== Major sperm protein (hpo-28) in Caenorhabditis elegans [Q10956] ==

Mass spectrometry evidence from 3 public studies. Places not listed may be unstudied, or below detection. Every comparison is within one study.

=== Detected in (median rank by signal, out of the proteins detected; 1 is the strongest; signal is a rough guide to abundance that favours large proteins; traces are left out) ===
- whole animal  no. 3900 of 6000 (1 study)

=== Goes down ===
- UV-B (60 mJ/cm2, 6 h) vs mock treatment — whole L1 larvae of Caenorhabditis elegans (wild type N2) — 2.3-fold (n=5)
- UV-B (60 mJ/cm2, 6 h) vs mock treatment — whole L1 larvae of Caenorhabditis elegans lin-52(n771) mutants — 1.8-fold (n=5)
- cisplatin (300 ug/ml, 6 h) vs untreated, in sek-1 mutants — 1-day-old adult Caenorhabditis elegans sek-1 mutant worms — 1.4-fold (n=4)